Title: Mycolicibacterium smegmatis S-adenosylmethionine synthase (metK)

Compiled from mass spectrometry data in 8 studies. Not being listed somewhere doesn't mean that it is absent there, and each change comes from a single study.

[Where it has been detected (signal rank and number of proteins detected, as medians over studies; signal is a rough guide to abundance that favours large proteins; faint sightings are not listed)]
* cultured cells	no. 58 of 2800 (7 studies, 34 to 210)

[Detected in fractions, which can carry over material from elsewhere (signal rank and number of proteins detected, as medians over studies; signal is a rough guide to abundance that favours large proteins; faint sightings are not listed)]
* cultured cells, soluble fraction	no. 23 of 1600 (1 study)
* cultured cells, ribosomes	no. 560 of 3100 (1 study)